**EWS RNA binding protein 1 (EWSR1), Gallus gallus**

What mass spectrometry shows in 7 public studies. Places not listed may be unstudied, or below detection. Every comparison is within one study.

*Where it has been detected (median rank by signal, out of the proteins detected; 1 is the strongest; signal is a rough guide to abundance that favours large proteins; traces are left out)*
- midbrain [no. 860 of 5800 (1 study)]
- bursa of Fabricius (Gallus gallus with Reticuloendotheliosis virus) [no. 980 of 5600 (1 study)]
- chondrogenic micromass culture [no. 1200 of 5900 (1 study)]
- DT40 cells [no. 1500 of 6100 (1 study)]
- brain [no. 1600 of 6300 (1 study)]
- liver [no. 2000 of 5300 (1 study)]

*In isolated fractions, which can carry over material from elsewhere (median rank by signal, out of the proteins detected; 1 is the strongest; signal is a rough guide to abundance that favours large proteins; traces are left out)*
- DT40 cells, chromatin [no. 620 of 4200 (1 study)]